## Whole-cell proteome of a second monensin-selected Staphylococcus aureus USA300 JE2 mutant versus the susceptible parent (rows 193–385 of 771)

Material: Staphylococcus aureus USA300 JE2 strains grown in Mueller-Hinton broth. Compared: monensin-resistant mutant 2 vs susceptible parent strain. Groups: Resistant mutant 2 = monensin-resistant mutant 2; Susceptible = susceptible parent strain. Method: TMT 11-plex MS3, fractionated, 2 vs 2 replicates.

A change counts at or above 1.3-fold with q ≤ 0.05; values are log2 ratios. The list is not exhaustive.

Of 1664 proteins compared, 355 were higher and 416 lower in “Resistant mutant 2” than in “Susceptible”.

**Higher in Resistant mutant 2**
purB (Adenylosuccinate lyase): +0.9, q=0.0003; SAOUHSC_03030 (Na(+)/dicarboxylate symporter): +0.9, q=8e-05; SAOUHSC_00192 (Coagulase): +0.8, q=0.001; msrB (Peptide methionine sulfoxide reductase MsrB): +0.8, q=0.03; SAOUHSC_00253 (Uncharacterized protein): +0.8, q=0.0006; SAOUHSC_00634 (ABC transporter, substrate-binding protein, putative): +0.8, q=0.0001; SAOUHSC_00838 (DUF1963 domain-containing protein): +0.8, q=0.0002; nagB (Glucosamine-6-phosphate deaminase): +0.8, q=0.0002; SAOUHSC_00284 (5'-nucleotidase, lipoprotein e(P4) family): +0.8, q=0.001; pflB (Formate acetyltransferase): +0.8, q=0.0005; carA (Carbamoyl-phosphate synthase small chain): +0.8, q=0.0008; SAOUHSC_00535 (Uncharacterized epimerase/dehydratase SAOUHSC_00535): +0.8, q=0.0001; SAOUHSC_01287 (Glutamine synthetase): +0.8, q=0.0001; pyrB (Aspartate carbamoyltransferase catalytic subunit): +0.8, q=0.0003; clfB (Clumping factor B): +0.8, q=0.0001; fumC (Fumarate hydratase class II): +0.8, q=0.0003; SAOUHSC_02090 (Conserved hypothetical phage protein): +0.8, q=0.0006; queC (7-cyano-7-deazaguanine synthase): +0.8, q=0.02.
SAOUHSC_01306 (LSM domain protein): +0.8, q=0.0002; trmD (tRNA (guanine-N(1)-)-methyltransferase): +0.8, q=0.0001; pyrC (Dihydroorotase): +0.8, q=0.0003; sdcS (Sodium-dependent dicarboxylate transporter SdcS): +0.7, q=0.0001; SAOUHSC_00211 (IU_nuc_hydro domain-containing protein): +0.7, q=0.0003; SAOUHSC_02831 (HAD family hydrolase): +0.7, q=0.0001; SAOUHSC_01888 (Riboflavin synthase, alpha subunit): +0.7, q=0.0004; rplT (Large ribosomal subunit protein bL20): +0.7, q=0.004; SAOUHSC_02713 (Aminotran_1_2 domain-containing protein): +0.7, q=0.0001; adh (Alcohol dehydrogenase): +0.7, q=0.002; SAOUHSC_01189 (Ribulose-phosphate 3-epimerase): +0.7, q=0.0001; SAOUHSC_02125 (His repressor): +0.7, q=0.0001; SAOUHSC_02425 (UPF0457 protein SAOUHSC_02425): +0.7, q=0.001; carB (Carbamoyl phosphate synthase large chain): +0.7, q=0.001; rpsN (Small ribosomal subunit protein uS14A): +0.7, q=0.0001; SAOUHSC_02246 (Fe/B12 periplasmic-binding domain-containing protein): +0.7, q=0.0001; SAOUHSC_00656 (DhaL domain-containing protein): +0.7, q=0.0002; pyrG (CTP synthase): +0.7, q=0.0001.
nnrD (ADP-dependent (S)-NAD(P)H-hydrate dehydratase): +0.7, q=0.0007; SAOUHSC_02860 (HMG-CoA synthase, putative): +0.7, q=0.0002; msrA2 (Peptide methionine sulfoxide reductase MsrA 2): +0.7, q=0.0009; SAOUHSC_00336 (Probable acetyl-CoA acyltransferase): +0.7, q=0.0001; sarZ (HTH-type transcriptional regulator SarZ): +0.7, q=0.0001; SAOUHSC_02426 (Membrane protein, putative): +0.7, q=0.002; SAOUHSC_00204 (Flavohemoglobin): +0.7, q=0.0003; SAOUHSC_00249 (ABC transporter domain-containing protein): +0.7, q=0.003; tdcB (L-threonine dehydratase catabolic TdcB): +0.7, q=0.0009; SAOUHSC_01275 (Aquaporin family protein): +0.7, q=0.0003; hly (Alpha-hemolysin): +0.7, q=0.009; hpf (Ribosome hibernation promotion factor): +0.7, q=0.0002; aldA (Putative aldehyde dehydrogenase AldA): +0.7, q=0.0002; SAOUHSC_01137 (Noncanonical pyrimidine nucleotidase, YjjG family): +0.7, q=0.0003; pyrE (Orotate phosphoribosyltransferase): +0.7, q=0.01; SAOUHSC_00345 (Cytosolic protein): +0.7, q=0.0003; SAOUHSC_00438 (Alpha amylase family protein, putative): +0.7, q=0.0002; SAOUHSC_00909 (Cof-type HAD-IIB family hydrolase): +0.7, q=0.0002.
SAOUHSC_02921 (Alpha-acetolactate decarboxylase): +0.7, q=0.0002; SAOUHSC_01074 (Uncharacterized protein): +0.7, q=0.0002; SAOUHSC_01690 (DNA_pol3_delta domain-containing protein): +0.7, q=0.0002; SAOUHSC_02542 (Molybdopterin molybdenumtransferase): +0.7, q=0.0002; SAOUHSC_01347 (Aconitate hydratase): +0.7, q=0.0002; SAOUHSC_00526 (RNA-binding protein SAOUHSC_00526): +0.7, q=0.0002; menA (1,4-dihydroxy-2-naphthoate octaprenyltransferase): +0.6, q=0.0002; hutH (Histidine ammonia-lyase): +0.6, q=0.0002; glpK (Glycerol kinase): +0.6, q=0.0002; folD (Bifunctional protein FolD): +0.6, q=0.0004; SAOUHSC_01675 (Iron transporter): +0.6, q=0.0005; floA (Flotillin-like protein FloA): +0.6, q=0.0002; SAOUHSC_01670 (Cytidine deaminase): +0.6, q=0.0002; SAOUHSC_00316 (Uncharacterized protein): +0.6, q=0.01; rimM (Ribosome maturation factor RimM): +0.6, q=0.007; gcvPB (Probable glycine dehydrogenase (decarboxylating) subunit 2): +0.6, q=0.0002; gcvPA (Probable glycine dehydrogenase (decarboxylating) subunit 1): +0.6, q=0.0002; SAOUHSC_02464 (Lysostaphin): +0.6, q=0.0005.
SAOUHSC_01677 (NfeD domain-containing protein): +0.6, q=0.0002; SAOUHSC_02430 (ABC transporter periplasmic binding protein, putative): +0.6, q=0.0003; isdE (High-affinity heme uptake system protein IsdE): +0.6, q=0.0008; SAOUHSC_01931 (SMEK domain-containing protein): +0.6, q=0.0002; SAOUHSC_00748 (ABC transporter domain-containing protein): +0.6, q=0.004; bioB (Biotin synthase): +0.6, q=0.0003; SAOUHSC_01456 (PepSY domain-containing protein): +0.6, q=0.002; cshA (DEAD-box ATP-dependent RNA helicase CshA): +0.6, q=0.0003; SAOUHSC_02579 (FAD_binding_3 domain-containing protein): +0.6, q=0.0003; SAOUHSC_00501 (NupC/NupG family nucleoside CNT transporter): +0.6, q=0.0002; rpmB (Large ribosomal subunit protein bL28): +0.6, q=0.001; rho (Transcription termination factor Rho): +0.6, q=0.0002; sarS (HTH-type transcriptional regulator SarS): +0.6, q=0.0003; SAOUHSC_02979 (N-acetylmuramoyl-L-alanine amidase domain-containing protein SAOUHSC_02979): +0.6, q=0.0009; SAOUHSC_02648 (L-lactate permease): +0.6, q=0.0003; SAOUHSC_02417 (Iron-sulfur cluster carrier protein): +0.6, q=0.0002; rnpA (Ribonuclease P protein component): +0.6, q=0.0003; rplI (Large ribosomal subunit protein bL9): +0.6, q=0.0002.
SAOUHSC_02409 (Arginase): +0.6, q=0.0002; SAOUHSC_01889 (Riboflavin biosynthesis protein RibD): +0.6, q=0.0004; SAOUHSC_00917 (YbhB/YbcL family Raf kinase inhibitor-like protein): +0.6, q=0.0008; SAOUHSC_01198 (Malonyl CoA-acyl carrier protein transacylase): +0.6, q=0.0002; copA (Copper-exporting P-type ATPase): +0.6, q=0.0002; SAOUHSC_00035 (Rhodanese domain-containing protein): +0.6, q=0.003.

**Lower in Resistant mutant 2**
SAOUHSC_02811 (RelA_SpoT domain-containing protein): -1.6, q=2e-05; SAOUHSC_00924 (ABC transmembrane type-1 domain-containing protein): -1.6, q=0.0001; SAOUHSC_00013 (AB hydrolase-1 domain-containing protein): -1.6, q=5e-05; dapH (2,3,4,5-tetrahydropyridine-2,6-dicarboxylate N-acetyltransferase): -1.6, q=5e-05; SAOUHSC_02525 (Efflux RND transporter permease subunit): -1.6, q=2e-05; dapB (4-hydroxy-tetrahydrodipicolinate reductase): -1.6, q=7e-05; hisD (Histidinol dehydrogenase): -1.6, q=8e-05; hchA (Protein/nucleic acid deglycase HchA): -1.6, q=3e-05; SAOUHSC_02308 (YdbS-like PH domain-containing protein): -1.6, q=2e-05; SAOUHSC_02374 (Peptidase M20 domain-containing protein 2): -1.5, q=3e-05; SAOUHSC_00926 (Oligopeptide ABC transporter, ATP-binding protein, putative): -1.5, q=3e-05; metN1 (Methionine import ATP-binding protein MetN 1): -1.5, q=4e-05; SAOUHSC_02742 (Amino acid transporter, putative): -1.5, q=6e-05; SAOUHSC_01320 (Homoserine dehydrogenase): -1.5, q=3e-05; lacB (Galactose-6-phosphate isomerase subunit LacB): -1.5, q=0.0006; SAOUHSC_00792 (Epimerase family protein SAOUHSC_00792): -1.5, q=2e-05; SAOUHSC_02933 (Betaine aldehyde dehydrogenase): -1.5, q=5e-05.
sspB (Staphopain B): -1.4, q=0.0001; atl (Bifunctional autolysin): -1.4, q=2e-05; betA (Oxygen-dependent choline dehydrogenase): -1.4, q=0.0002; SAOUHSC_02461 (Transcriptional regulator, merR family, putative): -1.4, q=3e-05; SAOUHSC_00324 (Ribosomal-protein-serine acetyltransferase, putative): -1.4, q=3e-05; SAOUHSC_00127 (Cap5N protein/UDP-glucose 4-epimerase, putative): -1.4, q=2e-05; SAOUHSC_00135 (DUF4242 domain-containing protein): -1.4, q=4e-05; SAOUHSC_02995 (Flavin_Reduct domain-containing protein): -1.4, q=2e-05; lacG (6-phospho-beta-galactosidase): -1.4, q=7e-05; SAOUHSC_00690 (Uncharacterized protein): -1.4, q=2e-05; SAOUHSC_01855 (UPF0478 protein SAOUHSC_01855): -1.4, q=2e-05; SAOUHSC_00426 (Lipoprotein): -1.4, q=4e-05; SAOUHSC_01987 (Glucosamine-6-phosphate isomerase): -1.4, q=2e-05; agrB (Accessory gene regulator protein B): -1.4, q=9e-05; SAOUHSC_00713 (Glyco_trans_2-like domain-containing protein): -1.3, q=0.0002; SAOUHSC_02373 (L-aspartate--L-methionine ligase): -1.3, q=4e-05; SAOUHSC_02832 (ABC transporter domain-containing protein): -1.3, q=0.0001.
nikB (Nickel import system permease protein NikB): -1.3, q=4e-05; SAOUHSC_00267 (Uncharacterized protein): -1.3, q=8e-05; leuA (2-isopropylmalate synthase): -1.3, q=5e-05; hisC (Histidinol-phosphate aminotransferase): -1.3, q=3e-05; SAOUHSC_00808 (DUF5067 domain-containing protein): -1.3, q=0.0001; SAOUHSC_01991 (ABC transporter, permease protein, putative): -1.3, q=4e-05; SAOUHSC_00686 (Uncharacterized protein): -1.3, q=3e-05; SAOUHSC_00927 (Oligopeptide ABC transporter, substrate-binding protein, putative): -1.2, q=3e-05; kdpD (Sensor histidine kinase KdpD): -1.2, q=5e-05; SAOUHSC_01833 (D-3-phosphoglycerate dehydrogenase): -1.2, q=6e-05; pxpA (5-oxoprolinase subunit A): -1.2, q=3e-05; lacA (Galactose-6-phosphate isomerase subunit LacA): -1.2, q=4e-05; SAOUHSC_02930 (Signal transduction protein TRAP): -1.2, q=7e-05; SAOUHSC_01768 (DNA-3-methyladenine glycosylase I): -1.2, q=5e-05; SAOUHSC_00712 (Aldo_ket_red domain-containing protein): -1.2, q=0.0001; SAOUHSC_00553 (3-hexulose-6-phosphate synthase): -1.2, q=3e-05; SAOUHSC_02912 (3-dmu-9_3-mt domain-containing protein): -1.2, q=0.004.
ilvA (L-threonine dehydratase biosynthetic IlvA): -1.2, q=0.003; SAOUHSC_02852 (HTH lysR-type domain-containing protein): -1.2, q=5e-05; SAOUHSC_02363 (Putative aldehyde dehydrogenase): -1.2, q=7e-05; acpS (Holo-[acyl-carrier-protein] synthase): -1.2, q=9e-05; hutG (Formimidoylglutamase): -1.1, q=0.0002; rsbV (Anti-sigma-B factor antagonist): -1.1, q=4e-05; SAOUHSC_01399 (Uncharacterized hydrolase SAOUHSC_01399): -1.1, q=4e-05; pstB (Phosphate import ATP-binding protein PstB): -1.1, q=4e-05; SAOUHSC_00925 (ABC transporter domain-containing protein): -1.1, q=6e-05; alr1 (Alanine racemase 1): -1.1, q=4e-05; SAOUHSC_02650 (Uncharacterized lipoprotein SAOUHSC_02650): -1.1, q=4e-05; lacC (Tagatose-6-phosphate kinase): -1.1, q=0.0001; SAOUHSC_01969 (YtxH domain-containing protein): -1.1, q=4e-05; SAOUHSC_02450 (PTS system lactose-specific EIICB component): -1.1, q=0.0003; sarA (Transcriptional regulator SarA): -1.1, q=4e-05; SAOUHSC_00922 (DUF3899 domain-containing protein): -1.1, q=0.0003; aldH1 (4,4'-diaponeurosporen-aldehyde dehydrogenase): -1.1, q=4e-05.
SAOUHSC_01021 (ABC transporter domain-containing protein): -1.1, q=0.04; SAOUHSC_02460 (Aldo_ket_red domain-containing protein): -1.1, q=4e-05; SAOUHSC_02145 (Uncharacterized protein): -1.1, q=0.0001; SAOUHSC_00139 (Acyl-CoA dehydrogenase): -1.1, q=4e-05; SAOUHSC_03019 (ABC transporter, ATP-binding protein, putative): -1.1, q=0.0003; SAOUHSC_02779 (DUF1413 domain-containing protein): -1.1, q=0.001; SAOUHSC_02605 (M20_dimer domain-containing protein): -1.1, q=9e-05; SAOUHSC_00893 (FMN oxidoreductase, putative): -1.1, q=6e-05; SAOUHSC_02468 (Acetolactate synthase, putative): -1.1, q=0.0003; SAOUHSC_01051 (DUF4064 domain-containing protein): -1.1, q=0.0008; SAOUHSC_01580 (Phi PVL ORF 30-like protein): -1.1, q=5e-05; SAOUHSC_02467 (Alpha-acetolactate decarboxylase): -1.1, q=0.0001; trpA (Tryptophan synthase alpha chain): -1.1, q=0.0001; SAOUHSC_01742 ((p)ppGpp synthase): -1.0, q=4e-05; SAOUHSC_00989 (Aminotransferase): -1.0, q=4e-05; metE (5-methyltetrahydropteroyltriglutamate--homocysteine methyltransferase): -1.0, q=0.0003; SAOUHSC_02265 (Accessory gene regulator protein A): -1.0, q=7e-05.
SAOUHSC_00319 (Bac_luciferase domain-containing protein): -1.0, q=0.0001; esxB (Type VII secretion system extracellular protein B): -1.0, q=0.0006; SAOUHSC_01852 (Chorismate mutase domain-containing protein): -1.0, q=9e-05; xpt (Xanthine phosphoribosyltransferase): -1.0, q=0.0002; SAOUHSC_02154 (ABC transporter, ATP-binding protein, putative): -1.0, q=0.0001; secA2 (Protein translocase subunit SecA 2): -1.0, q=5e-05; SAOUHSC_02581 (DUF1641 domain-containing protein): -1.0, q=0.0003; tyrA (Prephenate dehydrogenase): -1.0, q=7e-05; SAOUHSC_01800 (Two-component response regulator, putative): -1.0, q=5e-05; SAOUHSC_01890 (NAD_binding_9 domain-containing protein): -1.0, q=0.0003; SAOUHSC_01728 (Bac_luciferase domain-containing protein): -1.0, q=5e-05; lip2 (Lipase 2): -1.0, q=0.0005.